Title: Bleomycin hydrolase (BLMH) in Chlorocebus sabaeus [A0A0D9R3B0]

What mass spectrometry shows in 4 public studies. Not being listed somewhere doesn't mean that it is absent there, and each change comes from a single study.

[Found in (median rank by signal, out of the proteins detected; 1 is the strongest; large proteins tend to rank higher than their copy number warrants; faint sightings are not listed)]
COS-7 cells | no. 760 of 7900 (1 study)
Vero E6 cells (Chlorocebus sabaeus with Severe acute respiratory syndrome coronavirus 2) | no. 2300 of 4400 (3 studies, 1200 to 2800)
Vero E6 cells | no. 2600 of 5100 (2 studies, 2200 to 3100)